**WWP2 (NEDD4-like E3 ubiquitin-protein ligase WWP2) in Homo sapiens**

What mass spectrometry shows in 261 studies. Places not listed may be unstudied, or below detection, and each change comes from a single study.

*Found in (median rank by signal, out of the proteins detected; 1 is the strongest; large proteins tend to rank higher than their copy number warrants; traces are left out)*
soleus muscle	rank 1400 of 5800 (1 study)
H9 embryonic stem cells	rank 1200 of 4600 (1 study)
BT-20 cells	rank 2200 of 8100 (1 study)
VL-17A cells	rank 1900 of 6100 (1 study)
Ewing sarcoma cells	rank 2400 of 7300 (1 study)
HL-60 cells	rank 2100 of 4800 (2 studies, 1700 to 2500)
H460 cells	rank 2500 of 6500 (1 study)
CD4+ T cells	rank 2900 of 7700 (1 study)
RC-K8 cells	rank 2900 of 7800 (1 study)
LM2 cells	rank 2900 of 7400 (1 study)
AML cells	rank 2700 of 6200 (2 studies, 2000 to 3400)
HMC3 cells	rank 3100 of 8200 (1 study)
1321N1 cells	rank 3700 of 11000 (1 study)
OCI-AML2 cells	rank 2400 of 4400 (1 study)
NALM-6 cells	rank 3300 of 8100 (1 study)
proximal tubular epithelial cells	rank 2900 of 6400 (1 study)
KM12SM cells	rank 3200 of 6700 (1 study)
prefrontal cortex	rank 3600 of 8500 (1 study)
skeletal muscle	rank 2800 of 5100 (1 study)
LNCaP cells	rank 3700 of 8800 (1 study)
Hs 578T cells	rank 3000 of 5500 (1 study)
white matter	rank 3300 of 6900 (1 study)
embryoid bodies	rank 4000 of 9500 (1 study)
cancer cell lines	rank 3300 of 6600 (1 study)
JJN-3 cells	rank 3700 of 8400 (1 study)
blood neutrophils	rank 2800 of 4700 (2 studies, 2600 to 3000)
LS180 cells	rank 4300 of 11000 (1 study)
MIA PaCa-2 cells	rank 3800 of 8600 (1 study)
KM12C cells	rank 3400 of 6800 (1 study)
ovarian tumor	rank 3300 of 6400 (1 study)
Mast97 cells	rank 3900 of 8700 (1 study)
LS1034 cells	rank 3800 of 7900 (1 study)
MAST109 cells	rank 4000 of 8700 (1 study)
SW620 cells	rank 3500 of 6800 (3 studies, 2200 to 3700)
K562 cells	rank 3600 of 7100 (7 studies, 2700 to 4900)
melanoma cells	rank 3700 of 7400 (1 study)
MOLT-4 cells	rank 3100 of 5000 (1 study)
iPSC-derived neural cells	rank 3900 of 8300 (1 study)
keratinocytes	rank 3000 of 4900 (1 study)
H441 cells	rank 3800 of 7600 (1 study)
OV231 cells	rank 3700 of 7200 (1 study)
RKO cells	rank 3700 of 7200 (2 studies, 3300 to 4200)
Huh7 cells	rank 3800 of 7400 (5 studies, 2400 to 5100)
adrenal gland	rank 3500 of 6300 (1 study)
iPSC-derived cortical neurons	rank 3000 of 4600 (1 study)
MCF-7 cells	rank 3900 of 7300 (12 studies, middle half 3200 to 4200)
SH-SY5Y cells	rank 4300 of 9000 (6 studies, 3100 to 6500)
EBC-1 cells	rank 3800 of 7100 (1 study)
HaCaT cells	rank 4200 of 8400 (3 studies, 3800 to 6300)
Caco-2 cells	rank 3900 of 7100 (2 studies, 2900 to 4800)
colorectal tumor	rank 4600 of 10000 (1 study)
neutrophils	rank 3300 of 5000 (1 study)
induced pluripotent stem cells	rank 4100 of 7800 (11 studies, middle half 3800 to 4800)
CD8+ CAR-T cells	rank 3700 of 6400 (1 study)
HCCLM3 cells	rank 3600 of 5800 (1 study)
A431 cells	rank 4200 of 8000 (2 studies, 2900 to 5500)
KCNR cells	rank 4400 of 8700 (1 study)
MV4-11 cells	rank 4000 of 7400 (3 studies, 3300 to 5600)
KBM-7 cells	rank 4100 of 7500 (1 study)
cultured breast cell line	rank 3900 of 6900 (1 study)
A549-ACE2 cells	rank 3700 of 6300 (1 study)
OE33 cells	rank 3500 of 5500 (1 study)
kidney tubular epithelial cells	rank 4600 of 9200 (1 study)
NCI-H660 cells	rank 4600 of 9500 (1 study)
SCaBER cells	rank 3500 of 5400 (1 study)
cerebral organoids	rank 3500 of 5300 (2 studies, 1800 to 5200)
MDA-MB-231 cells	rank 4100 of 7000 (9 studies, middle half 3100 to 4800)
OV81.2 cells	rank 4100 of 7200 (1 study)
Panc 10.05 cells	rank 3600 of 5500 (1 study)
SW480 cells	rank 4300 of 7900 (3 studies, 3500 to 5400)
MM.1S cells	rank 4100 of 7000 (3 studies, 3500 to 4900)
DAOY cells	rank 4100 of 7000 (1 study)
colorectal adenoma	rank 3900 of 6300 (2 studies, 3500 to 4200)
A549 cells (Homo sapiens with Influenza A virus)	rank 4600 of 8800 (2 studies, 3000 to 6300)
HFFF-TERT fibroblasts	rank 4100 of 6900 (2 studies, 3300 to 5000)
Flp-In 293 cells	rank 4300 of 7700 (1 study)
cortical organoids	rank 3900 of 6100 (1 study)
A549-ACE2 cells (Homo sapiens with Severe acute respiratory syndrome coronavirus 2)	rank 4000 of 6300 (1 study)
THP-1 cells	rank 4000 of 6500 (2 studies, 3200 to 4800)
T47D cells	rank 3900 of 6200 (2 studies, 3700 to 4100)
transplanted colon organoids	rank 4100 of 6700 (1 study)
HEK293 cells	rank 4500 of 7900 (8 studies, middle half 4200 to 4700)
dermal fibroblasts	rank 3800 of 5800 (3 studies, 2600 to 3900)
A375 cells	rank 4000 of 6200 (3 studies, 3400 to 4300)
U2OS cells	rank 4500 of 8000 (5 studies, 4300 to 5600)
HFFF-TERT fibroblasts (Homo sapiens with Vaccinia virus)	rank 4200 of 6900 (2 studies, 3300 to 5100)
NCI-H1568 cells	rank 4300 of 7200 (1 study)
HepG2 cells	rank 4600 of 8000 (8 studies, middle half 3800 to 5200)
IMR-90 cells	rank 4400 of 7500 (1 study)
PSN1 cells	rank 4800 of 8900 (1 study)
HCT116 cells	rank 4500 of 7700 (6 studies, 3900 to 4700)
SNU-C5 cells	rank 4600 of 8000 (1 study)
OECM-1 cells	rank 4200 of 6700 (1 study)
SW1463 cells	rank 4800 of 8600 (1 study)
OPM-2 cells	rank 4700 of 8100 (1 study)
embryonic stem cells	rank 4900 of 9000 (3 studies, 4300 to 5300)
prostate cancer cells	rank 5100 of 9600 (1 study)
fibroblasts	rank 4500 of 7600 (1 study)
1BR3-hTERT cells	rank 4500 of 7400 (1 study)
SNU-C5 cells (Homo sapiens with Escherichia coli)	rank 5000 of 9100 (1 study)
cancer-associated fibroblasts	rank 4200 of 6400 (1 study)
MCF10A cells	rank 3900 of 5600 (1 study)
HT-29 cells	rank 4800 of 8300 (4 studies, 3500 to 6600)
osteoblasts	rank 4500 of 7100 (1 study)
U-87 MG cells	rank 4700 of 7900 (2 studies, 4200 to 5200)
OVCAR-8 cells	rank 4300 of 6600 (1 study)
iPSC-derived neurons	rank 4600 of 7500 (2 studies, 4500 to 4800)
Ramos cells	rank 4400 of 6700 (2 studies, 4300 to 4400)
foreskin fibroblasts	rank 5100 of 9000 (1 study)
SNU-423 cells	rank 4300 of 6600 (1 study)
MFM223 and MDA-MB-231 cells	rank 4500 of 6900 (1 study)
iPSC-derived cardiomyocytes	rank 5600 of 11000 (1 study)
glioblastoma cells	rank 5000 of 8700 (2 studies, 4800 to 5200)
Huh7 cells (Homo sapiens with SARS coronavirus)	rank 4300 of 6500 (1 study)
cultured cancer cells	rank 4900 of 8300 (1 study)
giant cell tumor of bone cells	rank 4500 of 7000 (1 study)
peripheral blood mononuclear cells	rank 4300 of 6300 (1 study)
HT-1080 cells	rank 5000 of 8500 (2 studies, 4700 to 5300)
OVCAR-3 cells	rank 5000 of 8700 (2 studies, 4800 to 5300)
T24 cells	rank 4800 of 7700 (2 studies, 3800 to 5700)
valve interstitial cells	rank 4700 of 7600 (1 study)
Merkel cell carcinoma xenograft tumor (Homo sapiens with Mus musculus)	rank 5600 of 11000 (1 study)
22Rv1 cells	rank 4700 of 7300 (1 study)
NCI-H929 cells	rank 5000 of 8500 (1 study)
OCI-Ly1 cells	rank 4900 of 7900 (1 study)
BT-549 cells	rank 4700 of 7200 (2 studies, 4400 to 5000)
U937 cells	rank 4600 of 6800 (2 studies, 4300 to 4900)
MDA-MB-468 cells	rank 5700 of 11000 (1 study)
HAP1 cells	rank 4700 of 7200 (5 studies, 3800 to 4900)
Caco-2 cells (Homo sapiens with Severe acute respiratory syndrome coronavirus 2)	rank 4800 of 7400 (1 study)
iPSC-derived neuronal cells	rank 4900 of 7600 (1 study)
A549 cells	rank 5000 of 8000 (7 studies, 3100 to 6100)
hTERT RPE-1 cells	rank 4700 of 7100 (1 study)
Calu-3 cells	rank 4800 of 7400 (2 studies, 4600 to 5100)
ARPE-19 cells	rank 5100 of 8300 (1 study)
PC-3 cells	rank 5400 of 9000 (1 study)
SEM cells	rank 5100 of 8100 (1 study)
T-REx-293 cells	rank 5400 of 8900 (1 study)
induced neurons	rank 5000 of 7600 (3 studies, 3700 to 5300)
GAMG cells	rank 4900 of 7400 (1 study)
Calu-3 cells (Homo sapiens with Severe acute respiratory syndrome coronavirus 2)	rank 4900 of 7500 (2 studies, 4800 to 5100)
DLD-1 cells	rank 5500 of 9300 (2 studies, 4400 to 6600)
iPSC-derived astrocytes (Homo sapiens with JC polyomavirus)	rank 5000 of 7600 (1 study)
endothelial colony forming cells	rank 5200 of 8300 (1 study)
HEK293T cells	rank 5400 of 8900 (4 studies, 3500 to 6200)
VCaP cells	rank 4800 of 7100 (1 study)
thoracic aorta	rank 4800 of 6800 (1 study)
NB1 cells	rank 5300 of 8300 (2 studies, 3800 to 6700)
LP-1 cells	rank 5200 of 8100 (1 study)
SU.86.86 cells	rank 5200 of 7900 (1 study)
colon organoids	rank 5000 of 7500 (1 study)
osteosarcoma cells	rank 4900 of 7100 (1 study)
bone marrow mesenchymal stem cells	rank 4900 of 7100 (1 study)
MCF7 and T47D cells	rank 5000 of 7400 (1 study)
MD55A3 cells	rank 5100 of 7700 (1 study)
NCI-H1975 cells	rank 5200 of 7900 (1 study)
Jurkat cells	rank 5200 of 7700 (3 studies, 5100 to 5400)
Flp-In T-REx 293 cells	rank 5400 of 8300 (1 study)
aortic endothelial cells	rank 5500 of 8600 (1 study)
head and neck squamous cell carcinoma tumor	rank 5800 of 9200 (1 study)
SK-MEL-28 cells	rank 6300 of 11000 (1 study)
trophectoderm-like cells	rank 5700 of 8600 (1 study)
HUVEC	rank 5800 of 8900 (2 studies, 5700 to 6000)
brain endothelial cells	rank 5700 of 8500 (1 study)
HEK293 Flp-In cells	rank 5800 of 8400 (1 study)
lung endothelial cells	rank 5900 of 8500 (1 study)
lymphoma cell lines	rank 6300 of 9100 (1 study)

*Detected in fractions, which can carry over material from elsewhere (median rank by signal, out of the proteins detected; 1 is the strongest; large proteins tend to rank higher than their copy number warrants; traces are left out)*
HEK293T cells, extracellular vesicles	rank 540 of 3400 (2 studies, 200 to 880)
HEK293T cells, lysosomes	rank 510 of 2600 (1 study)
K562 cells, lysosomal insoluble fraction	rank 930 of 3600 (1 study)
angular gyrus, sarkosyl-insoluble fraction	rank 1600 of 7500 (1 study)

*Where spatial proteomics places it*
Golgi apparatus, including endosome and lysosome (UniProt gives nucleus)	MCF7 cells, NCI-H322 cells, U251 cells
plasma membrane (UniProt gives nucleus)	HEK293 cells, iNeurons

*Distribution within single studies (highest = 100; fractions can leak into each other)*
BT-20 cells 100, MCF7 cells 71, T47D cells 62, SUM149PT cells 61, down to MDA-MB-157 cells 30
BT-549 cells 100, MDA-MB-231 cells 91, HCC1937 cells 78, MDA-MB-453 cells 66, down to SUM185PE cells 47
fractions of neural stem cells: nucleus 100, whole 47, cytosol 42
fractions of HEK293T cells: REEP5-positive ER membrane vesicles 100, microsomes 52, whole 28
fractions of MDA-MB-231 cells: small extracellular vesicles 100, blebbisomes 46, motile vesicles 28, large extracellular vesicles 19

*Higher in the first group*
primary B cells isolated from human peripheral blood and cultured; EBV infection (2 days) vs uninfected: 1.6-fold (n=3)
primary B cells isolated from human peripheral blood and cultured; EBV infection (4 days) vs uninfected: 1.4-fold (n=3)
primary human coronary artery endothelial cells cultured for 7 days; 1% O2 vs 20% O2 for 7 days: 2.6-fold (n=5)
cultured human cells; FBL knockdown vs scrambled control, 48 h: 1.3-fold (n=3)
cultured human cells; FBL knockdown vs scrambled control, 96 h: 1.5-fold (n=3)
extracellular vesicles from human HEK-293T cells; TSPAN3 overexpression vs CD63 overexpression: 2-fold (n=3)
human HEK293T cells; NDUFA8 knockout vs wild type: 1.8-fold (n=3)
human HFFF-TERT fibroblasts; MG132 (from 2 h after infection) vs no MG132, in vaccinia virus infection at 12 h: 1.4-fold (n=3)
human induced pluripotent stem cells 201B7 vs human dermal fibroblasts HDF1388 in culture; iPSC 201B7 vs parental dermal fibroblasts: 3.4-fold (n=3)
lysosomes isolated by Lyso-IP from human K562 CRISPRi cells (total lysosomal extract); MYLIP knockdown vs non-targeting control: 1.6-fold (n=3)
lysosomes isolated by Lyso-IP from human K562 CRISPRi cells (total lysosomal extract); ATP6V1E1 knockdown vs non-targeting control: 2.3-fold (n=3)
human MCF7 breast cancer cells; tamoxifen-resistant (TAMR) vs parental, both serum-starved and unstimulated: 1.8-fold (n=3)
human MCF7 breast cancer cells; tamoxifen-resistant (TAMR) cells with 4-hydroxytamoxifen vs parental cells in normal medium: 1.6-fold (n=3)
human MDA-MB-231 triple-negative breast cancer cells; cisplatin-resistant vs cisplatin-sensitive: 1.6-fold (n=3)
human MDA-MB-231 triple-negative breast cancer cells; radioresistant vs parental (radiosensitive): 1.5-fold (n=3)
human MIA PaCa-2 pancreatic cancer cells; JPH203 plus MK-2206 vs JPH203 alone: 1.4-fold (n=3)
human RD-ES Ewing sarcoma cells with doxycycline-inducible EWSR1-FLI1 shRNA; doxycycline-induced EWSR1-FLI1 knockdown vs untreated: 1.8-fold (n=3)
human SUM159 breast cancer cells; MZ1-resistant vs parental: 2-fold (n=4)
human SW620 colorectal adenocarcinoma cells vs human SW480 colorectal adenocarcinoma cells; SW620 vs SW480 cells: 1.7-fold (n=3)
small extracellular vesicles from human triple-negative breast cancer cells; chloroquine vs untreated: 1.4-fold (n=3)

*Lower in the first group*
cultured human cells; covalent PIN1 inhibitor CL41 vs DMSO: 1.5-fold (n=2)
cultured human cells; covalent PIN1 inhibitor CL71 vs DMSO: 1.4-fold (n=2)
embryoid bodies differentiated from human hi12 iPSCs vs human hi12 induced pluripotent stem cells; embryoid bodies vs iPSCs: 1.8-fold (n=3)
human GSC456 glioblastoma stem cells; YRDC knockdown vs control knockdown, both in high threonine medium: 1.5-fold (n=4)
human HAP1 cells; NUP58 hypomorphic mutant clones vs empty vector control, both early passage: 1.4-fold (n=3)
human HEK293 cells; COX6B1 knockout vs wild type: 1.8-fold (n=3)
human HEK293 cells; ATP5F1B knockout vs wild type: 1.7-fold (n=3)
human HEK293 wild-type cells; hypoxia (1% O2, 1 week) vs normoxia (21% O2): 1.8-fold (n=3)
extracellular vesicles from human HEK-293T cells; TSPAN2 overexpression vs CD63 overexpression: 4.4-fold (n=3)
human HFFF-TERT telomerase-immortalised foreskin fibroblasts; MVA infection with cytosine arabinoside (18 h) vs mock-infected: 1.3-fold (n=2)
human HL-60 acute myeloid leukemia cells; venetoclax-azacitidine resistant subline vs parental: 1.7-fold (n=4)
human HT29 colorectal cancer cells; PHD2 and GSTP1 double knockout vs control: 2.2-fold (n=3)
proliferative early-passage human IMR90 lung fibroblasts; Inflachromene (5 days) vs untreated: 1.7-fold (n=3)
induced hepatocytes differentiated from human iPSCs in culture vs human induced pluripotent stem cells; induced hepatocytes vs iPSCs, both control: 2.6-fold (n=5)
H9 human embryonic stem cells differentiating into induced neurons by NGN2 induction; day 1 vs day 0 of neuronal differentiation: 1.5-fold (n=2)
H9 human embryonic stem cells differentiating into induced neurons by NGN2 induction; day 2 vs day 0 of neuronal differentiation: 1.8-fold (n=2)
H9 human embryonic stem cells differentiating into induced neurons by NGN2 induction; day 4 vs day 0 of neuronal differentiation: 2.3-fold (n=2)
H9 human embryonic stem cells differentiating into induced neurons by NGN2 induction; day 6 vs day 0 of neuronal differentiation: 2.2-fold (n=2); this study has 3 more such comparisons
human iPSC-derived endothelial cells vs human induced pluripotent stem cells; iPSC-derived endothelial cells (day 21) vs undifferentiated iPSCs: 2.7-fold (n=3)
human induced pluripotent stem cells differentiated into keratinocytes in culture; day 17 of differentiation vs day 0: 2.3-fold (n=5)
human KOLF2.1J iPSCs differentiated into neurons in culture; day 3 of neuronal differentiation vs undifferentiated iPSCs: 1.5-fold (n=5)
human KOLF2.1J iPSCs differentiated into neurons in culture; day 28 of neuronal differentiation vs undifferentiated iPSCs: 2-fold (n=5)
human NGN3-inducible iPSC-derived neurons (NGN3m line) differentiated in culture; day 5 vs day 0 of doxycycline-induced NGN3 differentiation: quantified only in Day 0 (n=3)
human Ff-I01 iPSCs differentiated into hepatocyte-like cells in 2D culture; day 4 of differentiation vs day 0 iPSCs: 1.8-fold (n=2)
human Ff-I01 iPSCs differentiated into hepatocyte-like cells in 2D culture; day 7 of differentiation vs day 0 iPSCs: 2-fold (n=3)
human Ff-I01 iPSCs differentiated into hepatocyte-like cells in 2D culture; day 11 of differentiation vs day 0 iPSCs: 1.8-fold (n=3)
human Ff-I01 iPSCs differentiated into hepatocyte-like cells in 2D culture; day 13 of differentiation vs day 0 iPSCs: 2.1-fold (n=3); this study has 2 more such comparisons
serum-free culture medium of human MDA-MB-231 breast cancer cells; palbociclib (7 days) vs DMSO: 1.4-fold (n=3)
human NCI-H1944 lung adenocarcinoma cells; IFN-γ (48 h) vs no IFN-γ, both with negative control siRNA: 1.4-fold (n=3)
human OMM2.5 uveal melanoma cells expressing Cas9 with a doxycycline-inducible CDS2 sgRNA; doxycycline-induced CDS2 knockout vs DMSO vehicle: 2.1-fold (n=3)
human PaTu-8902 pancreatic cancer cells; 500 nM brequinar (7 days) vs DMSO: 1.7-fold (n=3)
human PaTu-8902 pancreatic cancer cells; 5 uM brequinar (7 days) vs DMSO: 1.9-fold (n=3)
human PaTu-8988T pancreatic cancer cells; 5 uM brequinar (24 h) vs DMSO: 1.3-fold (n=3)
primary proximal tubular epithelial cells cultured from human kidney; hypoxia (1% O2, 24 h) vs normoxia (20% O2, 24 h): 1.4-fold (n=3)
human ReNcell neural stem cells differentiated into neurons; day 18 vs day 0 of neuronal induction, 2D culture: 1.8-fold (n=2)
human SEM B-cell acute lymphoblastic leukemia cells carrying an auxin-inducible degron on CTCF; CTCF degradation by IAA (48 h) vs untreated: 1.3-fold (n=3)
human SW1222 colorectal cancer cells; acidic pH 6.4 vs pH 7.4, both in hypoxia: 1.6-fold (n=3)
human SW620 colorectal cancer cells; oxaliplatin vs untreated, both with OGT knockdown: quantified only in siOGT (n=3)
PMA-differentiated human THP-1 macrophages; MVA infection (12 h) vs mock-infected (12 h): 1.6-fold (n=2)
PMA-differentiated human THP-1 macrophages; MVA infection with cytosine arabinoside (12 h) vs mock-infected (12 h): 1.6-fold (n=2)
human U937 promonocytic cells; DON vs untreated: 1.3-fold (n=3)
human U937 promonocytic cells; DON plus prostratin vs untreated: 1.5-fold (n=3)
human UM-Chor1 chordoma cells expressing Cas9; TBXT-inhibiting DARPin D4 vs control DARPin E3_5, both with non-targeting sgRNA: 1.8-fold (n=3)
human UM-Chor1 chordoma cells expressing Cas9; TBXT-inhibiting DARPin D4 vs control DARPin E3_5, both with IGFBP3 knockout: 1.9-fold (n=3)
tissue-engineered human veins; reconditioning with whole blood vs decellularized: 1.4-fold (n=15)
human WI-38 fibroblast cells; aging vs control: 1.7-fold

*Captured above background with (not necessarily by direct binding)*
GFP-Trap pull-downs from human cells expressing GFP-RPB1; GFP-RPB1 pull-down vs blocked beads, UV-irradiated wild-type cells: 25-fold (n=4)
nuclear extracts of human FU-UR-1 renal cell carcinoma cells; anti-ASPSCR1 IP vs control IgG IP: 2.7-fold (n=2)
anti-FLAG pull-downs from human HaCaT keratinocytes expressing FLAG-tagged dengue virus envelope protein; E273T envelope pull-down vs control pull-down: quantified only in HaCaT E273T (n=3)
streptavidin pull-downs of APEX2-labelled proteins from human HEK293T cells expressing APEX2 fusion constructs; wild-type ZFP36L1-APEX2 pull-down vs GFP-APEX2 control: 3.2-fold (n=3)
anti-FLAG pull-downs from human HEK293T cells transiently transfected with 3xFLAG-TMEM106B; wild-type FLAG-TMEM106B pull-down vs negative control: 3.5-fold (n=3)
anti-FLAG pull-downs from human HEK293T cells transiently transfected with 3xFLAG-TMEM106B; FLAG-TMEM106B K3A/K14A pull-down vs negative control: 3.2-fold (n=3)
anti-FLAG pull-downs from human HEK293T cells transiently transfected with 3xFLAG-TMEM106B; FLAG-TMEM106B C61S/C64S pull-down vs negative control: 2.3-fold (n=3)
anti-FLAG pull-downs from human umbilical vein endothelial cells (HUVECs) transduced with adenovirus; FLAG-YAP S127A pull-down vs GFP control pull-down: 2.8-fold (n=3)
immunoprecipitates from iPSC-derived human neural stem cells (day 15); PRPF6 pull-down vs no-antibody control: quantified only in PRPF6 IP (n=4)
anti-GFP pull-downs from human MDA-MB-231 cells expressing SRSF7-GFP vs anti-GFP pull-downs from human MDA-MB-231 cells expressing GFP; SRSF7-GFP pull-down vs GFP alone, both with DMSO-free untreated cells: quantified only in SRSF7-GFP DMSO (n=4)
immunoprecipitates from human U2OS cells; MCL1 pull-down vs control IgG, in control siRNA cells: quantified only in MCL1 IP, control siRNA (n=3)
immunoprecipitates from human U2OS cells; MCL1 pull-down vs control IgG, in HUWE1 siRNA cells: quantified only in MCL1 IP, HUWE1 knockdown (n=3)

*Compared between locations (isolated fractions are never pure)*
human HEK293T cells expressing cleavable epitope-tagged REEP5; microsomes vs cell lysate: 1.7-fold higher (n=3)
extracellular vesicles from human MDA-MB-231 breast cancer cells; MoVes vs small EVs: 3.3-fold lower (n=3)
human neural stem cells; nucleus vs whole cell input: 2.1-fold higher (n=4)
human neural stem cells; nucleus vs cytosol: 2.3-fold higher (n=4)

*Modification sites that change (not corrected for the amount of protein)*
S211 phosphorylation (O00308): human 59M ovarian cancer cells; CT45 siRNA vs control siRNA, untreated: 1.7-fold lower (n=4)
S211 phosphorylation (O00308): human 59M ovarian cancer cells; CT45 siRNA vs control siRNA, carboplatin: 1.6-fold lower (n=4)
S211 phosphorylation (O00308): human BL-2 Burkitt lymphoma cells; 30 min anti-IgM stimulation vs unstimulated, both with DMSO solvent: 1.5-fold lower (n=2)
S211 phosphorylation (O00308): human cardiac myocytes (HCM) in culture; 10% serum (10 min) vs untreated: 1.7-fold lower (n=4)
S211 phosphorylation (O00308): human DLD-1 cells; 10% serum (10 min) vs untreated: 1.7-fold lower (n=4)
S211 phosphorylation (O00308): human HaCaT cells; 10% serum (10 min) vs untreated: 2.2-fold lower (n=4)
S211 phosphorylation (O00308): human foreskin fibroblast HFF-1 cells; monkeypox virus infection (12 h) vs mock: 1.6-fold lower (n=5)
S211 phosphorylation (O00308): human MIA PaCa-2 cells; 10% serum (10 min) vs untreated: 1.7-fold lower (n=4)
S211 phosphorylation (O00308): human retinal pigment epithelial cells; USP7 inhibitor (2 h) vs untreated: 1.5-fold lower (n=3)
S211 phosphorylation (O00308): differentiated human SGBS adipocytes at day 12; 2 µM rosiglitazone vs solvent control: quantified only in rosiglitazone (n=4)
S211 phosphorylation (O00308): human skin-derived mast cells cultured from skin; SCF (30 min) vs untreated: 2.4-fold lower (n=3)
S211 phosphorylation (O00308): human skin-derived mast cells cultured from skin; SCF (8 min) vs untreated: 2.5-fold lower (n=3)
S211 phosphorylation (O00308): human skin-derived mast cells cultured from foreskin tissue; SCF (30 min) vs untreated: 2.4-fold lower (n=3)
S211 phosphorylation (O00308): human pluripotent stem cells differentiating into cerebral organoids; 4 days vs 0 min of differentiation: 1.6-fold lower (n=4)
S211 phosphorylation (O00308): human pluripotent stem cells differentiating into cerebral organoids; 8 days vs 0 min of differentiation: 1.5-fold lower (n=4)
S211 phosphorylation (O00308): human SW-480 colorectal adenocarcinoma cells; LB-100 (4 µM, 12 h) vs untreated: 1.6-fold lower (n=4)
S211 phosphorylation (O00308): CMAS knockout THP-1 macrophages stimulated with LPS; lipid-tethered Siglec-9 glycopolypeptide vs vehicle, both with LPS for 5 min: 1.5-fold lower (n=3)